# Mus musculus Pabpc4 – Polyadenylate-binding protein (entries 1 to 152 of 304)

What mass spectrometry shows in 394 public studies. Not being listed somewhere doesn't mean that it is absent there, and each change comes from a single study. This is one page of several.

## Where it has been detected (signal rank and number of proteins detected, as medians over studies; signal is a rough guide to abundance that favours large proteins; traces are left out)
reticulocytes | rank 96 of 2000 (1 study)
somites | rank 230 of 7500 (1 study)
N9 microglia | rank 220 of 6300 (1 study)
anterior presomitic mesoderm | rank 240 of 7500 (1 study)
activated B cells | rank 250 of 7800 (2 studies, 220 to 280)
Th17 cells | rank 220 of 6000 (1 study)
pancreatic epithelial cells | rank 210 of 5400 (1 study)
pancreatic cancer cells | rank 250 of 7100 (1 study)
posterior presomitic mesoderm | rank 250 of 7400 (1 study)
full-grown oocytes | rank 210 of 4200 (1 study)
mini-oocytes | rank 290 of 6000 (1 study)
cytotoxic T cells | rank 330 of 6600 (5 studies, 290 to 1200)
blood progenitor cells | rank 440 of 8300 (1 study)
pancreas | rank 260 of 2700 (3 studies, 86 to 470)
Th2 cells | rank 440 of 7200 (2 studies, 390 to 490)
hepatocytes | rank 440 of 6600 (3 studies, 410 to 1400)
embryo | rank 410 of 5700 (1 study)
head | rank 430 of 5800 (1 study)
hematopoietic progenitor cells | rank 480 of 6600 (1 study)
left atrium | rank 450 of 5500 (1 study)
lymph node T cells | rank 550 of 7000 (1 study)
muscle | rank 320 of 2200 (2 studies, 270 to 370)
LM3 cells | rank 520 of 5800 (1 study)
right atrium | rank 510 of 5500 (1 study)
MII oocytes | rank 300 of 1800 (2 studies, 180 to 420)
kidney medullary cells | rank 480 of 4200 (1 study)
ML-1 cells | rank 620 of 7000 (1 study)
rectus femoris muscle | rank 400 of 2700 (1 study)
embryonic stem cells | rank 560 of 4900 (15 studies, middle half 400 to 670)
IMG microglial cells | rank 710 of 7700 (2 studies, 630 to 800)
primary myoblasts | rank 580 of 5000 (2 studies, 480 to 680)
lung tumor-derived cells | rank 350 of 1800 (1 study)
Ba/F3 cells | rank 590 of 4900 (3 studies, 360 to 730)
spermatogonia | rank 590 of 4600 (1 study)
neocortex | rank 620 of 5100 (1 study)
blastocyst | rank 460 of 2800 (2 studies, 350 to 580)
gastruloids | rank 620 of 5000 (1 study)
pluripotent stem cells | rank 750 of 7000 (1 study)
KP-1 cells | rank 540 of 3600 (1 study)
retinal progenitor cells | rank 620 of 4700 (1 study)
LLC cells | rank 670 of 5500 (1 study)
soleus muscle | rank 660 of 5000 (3 studies, 420 to 990)
oocytes | rank 360 of 1500 (5 studies, 150 to 1400)
MIN6 cells | rank 720 of 5600 (2 studies, 310 to 1100)
fibroblasts | rank 760 of 6400 (2 studies, 460 to 1100)
right ventricle | rank 670 of 4900 (3 studies, 480 to 1100)
CT26 cells | rank 460 of 2100 (1 study)
KPK cells | rank 600 of 3700 (1 study)
preCFU-E bone marrow progenitors | rank 690 of 4400 (1 study)
left ventricle | rank 720 of 4800 (3 studies, 400 to 1100)
femur | rank 830 of 6200 (1 study)
pancreatic islets | rank 810 of 5700 (4 studies, 500 to 1500)
heart | rank 650 of 3600 (25 studies, middle half 460 to 910)
skeletal muscle | rank 650 of 3700 (8 studies, middle half 580 to 880)
pre-B cells | rank 600 of 3100 (1 study)
Pfa1 cells | rank 700 of 4100 (1 study)
tibialis anterior muscle | rank 480 of 1900 (2 studies, 440 to 520)
heart infarct border zone | rank 600 of 2900 (1 study)
embryonic fibroblasts | rank 910 of 6400 (13 studies, middle half 660 to 1100)
cortical astrocytes | rank 940 of 6500 (1 study)
tail tendon | rank 580 of 2300 (1 study)
adipose tissue | rank 970 of 6500 (1 study)
CD8+ T cells | rank 980 of 6600 (8 studies, middle half 810 to 1100)
hepatoma cells | rank 1100 of 8600 (1 study)
skeletal muscle fibers | rank 500 of 1700 (2 studies)
pelvis | rank 960 of 6100 (1 study)
bone marrow | rank 820 of 4400 (4 studies, 450 to 1000)
spleen | rank 1000 of 7000 (6 studies, 520 to 1900)
intestinal crypts | rank 790 of 4100 (1 study)
spinal cord neural stem cells | rank 920 of 5400 (1 study)
blood myeloid cells | rank 970 of 6000 (1 study)
forearm bone | rank 1000 of 6400 (1 study)
BV-2 cells | rank 830 of 4300 (4 studies, 530 to 1400)
bEnd.3 cells | rank 950 of 5600 (1 study)
NIH-3T3 cells | rank 660 of 2600 (4 studies, 310 to 830)
NCU10K cells | rank 780 of 3600 (1 study)
C2C12 cells | rank 1000 of 6100 (2 studies, 880 to 1200)
morula | rank 760 of 3300 (1 study)
CGR8 cells | rank 1000 of 6000 (1 study)
B16 cells | rank 1000 of 5600 (1 study)
gastrocnemius muscle | rank 950 of 4700 (2 studies, 880 to 1000)
RAW264.7 cells (Mus musculus with Streptococcus suis) | rank 740 of 2800 (1 study)
triceps brachii muscle | rank 650 of 2000 (1 study)
lung fibroblasts | rank 1200 of 7100 (1 study)
Hoxb8 progenitor cells | rank 1000 of 4800 (1 study)
neural progenitor cells | rank 1200 of 6300 (1 study)
bone marrow inflammatory monocytes | rank 1300 of 6700 (1 study)
quadriceps muscle | rank 880 of 3100 (3 studies, 380 to 890)
mIMCD-3 cells | rank 1100 of 4700 (1 study)
Renca cells | rank 490 of 920 (1 study)
osteoclasts | rank 1000 of 3400 (1 study)
oocytes and preimplantation embryos | rank 880 of 2600 (1 study)
NSC-34 cells | rank 1400 of 6300 (1 study)
MH22a cells | rank 1400 of 6300 (1 study)
EpH4 cells | rank 740 of 1800 (1 study)
AML cells | rank 1300 of 5600 (1 study)
skin fibroblasts | rank 1300 of 5400 (1 study)
induced regulatory T cells | rank 1100 of 3800 (1 study)
glomerulus | rank 1600 of 7400 (2 studies, 1400 to 1700)
calvaria | rank 1300 of 4600 (1 study)
small intestine | rank 1400 of 5200 (1 study)
thymus | rank 1700 of 8000 (1 study)
iKras PDAC cells | rank 1400 of 5100 (1 study)
hippocampal neurons | rank 1700 of 7300 (2 studies, 1600 to 1700)
immortalized bone marrow-derived macrophages | rank 1100 of 3200 (2 studies)
thoracic aorta | rank 1800 of 7900 (1 study)
liver | rank 1400 of 4800 (44 studies, middle half 960 to 1500)
AML12 cells | rank 1200 of 3900 (2 studies, 1100 to 1400)
forepaw | rank 1200 of 3500 (1 study)
cortical neurons | rank 1600 of 6000 (5 studies, 380 to 2200)
thalamus | rank 1900 of 8800 (1 study)
neural stem cells | rank 1200 of 3400 (1 study)
spinal cord stem cell cultures | rank 1400 of 4900 (1 study)
forebrain | rank 1800 of 7600 (1 study)
spleen B cells | rank 1600 of 5900 (2 studies, 940 to 2300)
lineage-negative bone marrow cells | rank 1300 of 4000 (1 study)
cancer-associated fibroblasts | rank 1600 of 5500 (1 study)
ileum | rank 1700 of 6100 (1 study)
cecal submucosal edema | rank 970 of 2100 (1 study)
podocytes | rank 1600 of 5500 (2 studies, 1400 to 1800)
back skin | rank 1300 of 3600 (1 study)
stomach | rank 1900 of 7700 (3 studies, 1800 to 1900)
preMegE bone marrow progenitors | rank 1500 of 4200 (1 study)
B cells | rank 1800 of 6000 (3 studies, 1200 to 2200)
Hoxb8-derived neutrophils | rank 1400 of 3900 (1 study)
nucleus accumbens | rank 1700 of 5400 (1 study)
primary neurons | rank 2200 of 9200 (1 study)
distal colon | rank 1800 of 6000 (1 study)
proximal colon | rank 1800 of 5900 (1 study)
naive CD8+ T cells | rank 1600 of 4700 (2 studies, 930 to 2300)
3T3-L1 adipocytes | rank 1300 of 3000 (1 study)
bone marrow monocytes | rank 1500 of 4100 (1 study)
CD4+ T cells | rank 2000 of 7100 (5 studies, 440 to 3700)
kidney | rank 2000 of 6600 (7 studies, 1100 to 3300)
large intestine | rank 2100 of 7300 (1 study)
Hoxb8-derived macrophages | rank 1600 of 4300 (1 study)
cortical cultures (Mus musculus with Human alphaherpesvirus 1) | rank 1600 of 4100 (1 study)
hippocampus | rank 2000 of 6600 (14 studies, middle half 1700 to 2500)
testis | rank 2100 of 7200 (3 studies, 2000 to 3700)
midbrain | rank 1900 of 5100 (1 study)
T cells | rank 1900 of 5100 (2 studies, 1700 to 2100)
striatum | rank 2000 of 5800 (4 studies, 2000 to 2700)
glomeruli | rank 2600 of 9700 (1 study)
skin | rank 2000 of 5500 (2 studies, 1900 to 2000)
cultured hippocampal neurons | rank 1800 of 4400 (1 study)
embryonic cerebral cortex | rank 2100 of 6200 (2 studies, 2000 to 2200)
microglia | rank 2100 of 5800 (4 studies, 1800 to 2300)
intestine | rank 2400 of 7600 (3 studies, 1800 to 3700)
cultured microglia | rank 2300 of 7000 (1 study)
brown adipose tissue | rank 1400 of 2600 (5 studies, 500 to 1600)
colon | rank 1600 of 3400 (5 studies, 830 to 2400)
peritoneal mast cells | rank 1900 of 4700 (1 study)